# PE 42:2

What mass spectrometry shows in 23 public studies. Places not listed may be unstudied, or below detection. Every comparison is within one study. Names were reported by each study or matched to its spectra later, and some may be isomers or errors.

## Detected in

kidney (Mus musculus)  3 studies
skeletal muscle (Mus musculus)  3 studies
sciatic nerve (Mus musculus)  3 studies
liver (Mus musculus)  3 studies
Huh-7 Lok cells (Homo sapiens)  2 studies
blood plasma (Mus musculus)  2 studies
shoot (Arabidopsis thaliana)  1 study
leaf (Arabidopsis thaliana)  1 study
root (Arabidopsis thaliana)  1 study
whole body (Haemonchus contortus)  1 study
Huh7 cells (Homo sapiens)  1 study
GSC 8-11 cells (Homo sapiens)  1 study
skeletal muscle (Homo sapiens)  1 study
muscle (Homo sapiens)  1 study
prostate (Homo sapiens)  1 study
22Rv1 cells (Homo sapiens)  1 study
HEK293T cells (Homo sapiens)  1 study
C2C12 cells (Mus musculus)  1 study
small intestine (Mus musculus)  1 study
retina (Mus musculus)  1 study
dorsal root ganglion (Mus musculus)  1 study
epididymal adipose tissue (Mus musculus)  1 study
cerebral cortex (Mus musculus)  1 study
brain (Mus musculus)  1 study
spinal cord (Mus musculus)  1 study
blood plasma (Rattus norvegicus)  1 study
distal colon (Rattus norvegicus)  1 study
colon (Rattus norvegicus)  1 study
intestinal neoplasm (Rattus norvegicus)  1 study

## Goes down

heat stress (38 °C, 1 day) vs control (22 °C) — upper-ground parts of 17-day-old Arabidopsis thaliana Col-0 plants grown on agar plates — 3.9-fold (n=3)
Cre-positive (Myrf loss) vs Cre-negative, 12 weeks after tamoxifen — spinal cord of Plp1-iCKO-Myrf mice — 2.6-fold (n=5)
Cre-positive (Myrf loss) vs Cre-negative, 18 weeks after tamoxifen — spinal cord of Plp1-iCKO-Myrf mice — 2.4-fold (n=8)